protein-serine/threonine phosphatase (VIT_04s0008g06720) in Vitis vinifera

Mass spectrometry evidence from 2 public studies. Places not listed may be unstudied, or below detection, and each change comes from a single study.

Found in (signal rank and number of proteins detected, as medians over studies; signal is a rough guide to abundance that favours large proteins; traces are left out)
  leaf (Vitis vinifera with Grapevine red blotch virus): no. 960 of 2400 (1 study)
  leaf petiole (Vitis vinifera with Grapevine red blotch virus): no. 1300 of 4000 (1 study)
  young leaf (Vitis vinifera with Grapevine red blotch virus): no. 1200 of 2400 (1 study)
  leaf petiole: no. 1500 of 3900 (1 study)
  young leaf: no. 1200 of 2400 (1 study)
  leaf: no. 1200 of 2300 (1 study)

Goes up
  berry mesocarp of Niagara Rosada grapevine; post-veraison vs pre-veraison: 1.5-fold (n=3)